## Saccharomyces cerevisiae RuvB-like protein 2 (RVB2)

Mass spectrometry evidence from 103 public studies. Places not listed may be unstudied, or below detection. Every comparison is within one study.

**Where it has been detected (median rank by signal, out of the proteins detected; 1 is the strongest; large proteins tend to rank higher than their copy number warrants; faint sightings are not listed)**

cultured cells; rank 540 of 3000 (86 studies, middle half 430 to 630)
meiotic cells; rank 580 of 2600 (1 study)
colonies; rank 920 of 2500 (1 study)

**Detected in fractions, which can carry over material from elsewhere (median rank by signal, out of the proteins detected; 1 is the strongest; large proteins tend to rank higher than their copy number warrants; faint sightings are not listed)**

cultured cells, chromatin; rank 44 of 4300 (2 studies, 34 to 54)
cultured cells, ribosomes; rank 280 of 1900 (1 study)
cultured cells, nucleus; rank 400 of 3400 (2 studies, 350 to 460)
cultured cells, crude membranes; rank 460 of 3500 (1 study)
cultured cells, 1,000 g pellet; rank 550 of 3900 (1 study)
cultured cells, vacuolar membrane; rank 460 of 2600 (1 study)
cultured cells, mitochondria; rank 540 of 3500 (2 studies, 490 to 600)
cultured cells, soluble fraction; rank 480 of 2700 (3 studies, 380 to 480)
cultured cells, 24,000 g pellet; rank 560 of 3400 (1 study)
cultured cells, vacuoles; rank 330 of 1200 (2 studies, 330 to 340)
cultured cells, cytosol; rank 500 of 2600 (1 study)
cultured cells, insoluble fraction; rank 540 of 3000 (2 studies, 510 to 570)
cultured cells, 3,000 g pellet; rank 650 of 3900 (1 study)
cultured cells, 12,000 g pellet; rank 640 of 3600 (1 study)
cultured cells, 78,000 g pellet; rank 570 of 2800 (1 study)
cultured cells, 6,000 g pellet; rank 750 of 4000 (1 study)
cultured cells, ER membranes, Elo3 immunoisolation; rank 610 of 2100 (1 study)
cultured cells, ER membranes, Rtn1 immunoisolation; rank 640 of 2300 (1 study)

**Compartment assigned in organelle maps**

nucleus; yeast cells

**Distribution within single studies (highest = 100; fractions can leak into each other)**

fractions of cultured cells: whole 100, crude membranes 61, ER membranes, Rtn1 immunoisolation 31, carbonate-washed membranes 24

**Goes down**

Zeocin vs untreated, in wild-type cells — chromatin fraction of alpha-factor G1-arrested Saccharomyces cerevisiae cells — 2.4x (n=3)

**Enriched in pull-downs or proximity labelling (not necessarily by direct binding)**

Lsm1-TAP pull-down vs total extract — TAP-tag purifications from Saccharomyces cerevisiae cells vs total protein extract of Saccharomyces cerevisiae cells — 7.5x (n=3)
Taf2-Flag pull-down vs untagged strain — anti-FLAG pull-downs from Saccharomyces cerevisiae cells — 3.1x (n=3)
wild-type uS5-FTP pull-down vs FTP alone — FTP affinity purifications from Saccharomyces cerevisiae cells — 63x (n=4)
Mcm4-GFP pull-down vs untagged control, both with MMS — GFP-trap pull-downs from Saccharomyces cerevisiae W303 cells — 4.3x (n=3)
Phb2-FLAG pull-down vs untagged wild-type control, LDS elution — anti-FLAG pull-downs from lysed mitochondria of Saccharomyces cerevisiae — 6.3x (n=3)

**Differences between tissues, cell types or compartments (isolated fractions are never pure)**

pellet vs supernatant fraction, unstressed — high-speed sedimentation fractions of cross-linked lysate of Saccharomyces cerevisiae cells expressing Myc-tagged Tpk3 — 1.5x lower (n=3)
Elo3-isolated ER membranes vs whole cell lysate — Saccharomyces cerevisiae cells expressing Elo3 bait grown in SCD complete medium — 1.4x lower (n=3)
Rtn1-isolated ER membranes vs whole cell lysate — Saccharomyces cerevisiae cells expressing Rtn1 bait grown in SCD complete medium — 1.7x lower (n=3)

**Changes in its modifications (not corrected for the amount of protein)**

T470 phosphorylation (Q12464): starvation vs exponential growth — Saccharomyces cerevisiae BY4741 cells — 2.1x higher (n=2)